**CD630_14970 (Type I restriction enzyme R protein N-terminal domain-containing protein) in Clostridioides difficile**

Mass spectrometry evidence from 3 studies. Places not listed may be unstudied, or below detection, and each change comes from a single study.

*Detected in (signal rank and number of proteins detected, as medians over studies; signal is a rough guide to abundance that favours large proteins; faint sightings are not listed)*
  cultured cells (Clostridioides difficile with Agathobacter rectalis) | no. 630 of 1700 (1 study)
  cultured cells | no. 890 of 1700 (2 studies, 700 to 1100)

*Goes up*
  co-culture with Agathobacter rectalis vs mono-culture [Clostridioides difficile 630 grown anaerobically in mGAM medium]: 2.1× (n=4)
  spores vs vegetative cells [spores of Clostridioides difficile 630 vs vegetative cells of Clostridioides difficile 630 grown in culture]: 3.5× (n=3)